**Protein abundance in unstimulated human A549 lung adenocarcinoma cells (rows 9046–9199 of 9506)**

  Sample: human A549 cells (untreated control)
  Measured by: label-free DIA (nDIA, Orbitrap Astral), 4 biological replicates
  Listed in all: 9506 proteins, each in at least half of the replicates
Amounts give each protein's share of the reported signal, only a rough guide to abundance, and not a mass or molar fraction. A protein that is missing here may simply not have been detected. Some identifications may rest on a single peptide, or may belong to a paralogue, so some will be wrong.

  EFCAB7; 1.5 ppm, found in 3 of 4
  C4orf46; 1.5 ppm
  TEKT4; 1.5 ppm
  GSTM4; 1.5 ppm
  TFDP3; 1.5 ppm
  KAT2B; 1.5 ppm
  PRIMPOL; 1.5 ppm
  RCOR2; 1.5 ppm
  F2R; 1.5 ppm
  CYP4F3; 1.5 ppm
  GPATCH2L; 1.5 ppm
  ENOX1; 1.5 ppm
  ANAPC13; 1.5 ppm
  PIGM; 1.5 ppm
  CEP68; 1.5 ppm
  UPP2; 1.5 ppm
  MLH3; 1.5 ppm
  CCDC82; 1.5 ppm
  POLL; 1.5 ppm
  ZBTB44; 1.5 ppm
  SEL1L3; 1.5 ppm
  TRAPPC14; 1.5 ppm
  UGT2B7; 1.5 ppm
  SLFN13; 1.5 ppm
  GLYCTK; 1.4 ppm
  LRP11; 1.4 ppm
  TMEM35B; 1.4 ppm
  STK33; 1.4 ppm
  PHLDB3; 1.4 ppm
  ZFP37; 1.4 ppm
  KBTBD7; 1.4 ppm, found in 3 of 4
  FAM234B; 1.4 ppm
  CREBZF; 1.4 ppm
  USP30; 1.4 ppm
  GTF2A1L; 1.4 ppm, found in 3 of 4
  TRIB3; 1.4 ppm
  ETAA1; 1.4 ppm
  HIVEP1; 1.4 ppm
  TNFRSF10D; 1.4 ppm
  TMEM260; 1.4 ppm
  PTPN18; 1.4 ppm
  SELENOK; 1.4 ppm
  E2F3; 1.4 ppm
  NETO2; 1.4 ppm
  DBNDD1; 1.4 ppm
  SEMA3A; 1.4 ppm, found in 3 of 4
  PRUNE2; 1.4 ppm
  SATB2; 1.4 ppm, found in 3 of 4
  NEMP2; 1.4 ppm
  RBMXL2; 1.4 ppm
  BEND7; 1.4 ppm
  POSTN; 1.4 ppm
  TMEM141; 1.4 ppm
  FASTK; 1.4 ppm
  AXIN1; 1.4 ppm
  C3orf80; 1.4 ppm
  USP53; 1.3 ppm
  SPRED1; 1.3 ppm
  KIAA0586; 1.3 ppm
  E2F8; 1.3 ppm
  GLIPR1; 1.3 ppm, found in 3 of 4
  SRRD; 1.3 ppm, found in 3 of 4
  LRFN3; 1.3 ppm
  LNX2; 1.3 ppm
  B9D2; 1.3 ppm
  ANKH; 1.3 ppm
  C5orf63; 1.3 ppm
  G2E3; 1.3 ppm
  ADCY7; 1.3 ppm
  TTC6; 1.3 ppm
  FCGBP; 1.3 ppm
  BCAS4; 1.3 ppm, found in 3 of 4
  BTBD7; 1.3 ppm
  ZNF623; 1.3 ppm
  GABRA1; 1.3 ppm
  RNF138; 1.3 ppm
  TIGD5; 1.3 ppm, found in 3 of 4
  ADM; 1.3 ppm
  FAM13A; 1.3 ppm
  ZNF395; 1.3 ppm
  TRIM16L; 1.3 ppm
  LYST; 1.3 ppm
  CHST13; 1.3 ppm
  WSB2; 1.3 ppm
  FAM219A; 1.3 ppm
  ZNF865; 1.3 ppm
  WSB1; 1.3 ppm
  MFSD9; 1.3 ppm
  PRKG2; 1.3 ppm, found in 3 of 4
  PRELID3B; 1.3 ppm
  IMMP1L; 1.3 ppm, found in 3 of 4
  C12orf60; 1.3 ppm
  CGREF1; 1.3 ppm
  DEAF1; 1.3 ppm
  FAT4; 1.2 ppm
  MSANTD4; 1.2 ppm
  CLDN23; 1.2 ppm
  ZC3H11B; 1.2 ppm, found in 3 of 4
  EEF2KMT; 1.2 ppm
  ABHD17C; 1.2 ppm, found in 3 of 4
  NPHP4; 1.2 ppm
  RHOQ; 1.2 ppm
  RASEF; 1.2 ppm
  PPP1R3F; 1.2 ppm
  SLC51B; 1.2 ppm
  KCNQ5; 1.2 ppm
  MID2; 1.2 ppm
  VCPKMT; 1.2 ppm
  NOS1; 1.2 ppm, found in 3 of 4
  TTLL5; 1.2 ppm
  TBL1Y; 1.2 ppm
  TCHP; 1.2 ppm
  RPS6KA6; 1.2 ppm
  QPCT; 1.2 ppm
  TUBB1; 1.2 ppm, found in 3 of 4
  HOXD3; 1.2 ppm
  SNAPC2; 1.2 ppm
  NUDT13; 1.2 ppm
  CPLANE1; 1.2 ppm
  TMC7; 1.2 ppm
  SMPDL3A; 1.2 ppm
  SMUG1; 1.2 ppm
  GK5; 1.2 ppm
  ODC1; 1.2 ppm
  TMEM44; 1.2 ppm
  PPP1R15B; 1.2 ppm
  SLC41A2; 1.2 ppm
  SRSF12; 1.2 ppm
  FBXO31; 1.2 ppm
  TMEM248; 1.2 ppm
  ZNF114; 1.2 ppm
  DUSP9; 1.2 ppm
  NFE2L2; 1.2 ppm
  ARHGAP44; 1.2 ppm
  SNRK; 1.2 ppm
  ZNF7; 1.2 ppm
  HOXC9; 1.2 ppm, found in 3 of 4
  EP400P1; 1.2 ppm
  DNAJB5; 1.2 ppm
  CDT1; 1.2 ppm
  SPRED2; 1.2 ppm
  HRH1; 1.2 ppm, found in 3 of 4
  TMEM9B; 1.2 ppm
  SLC45A1; 1.1 ppm
  ARHGEF3; 1.1 ppm
  BTBD8; 1.1 ppm
  MB; 1.1 ppm
  EVC2; 1.1 ppm
  NEK2; 1.1 ppm
  AK7; 1.1 ppm
  ABCC10; 1.1 ppm
  SPATA13; 1.1 ppm
  EOLA1; 1.1 ppm
  SGSM3; 1.1 ppm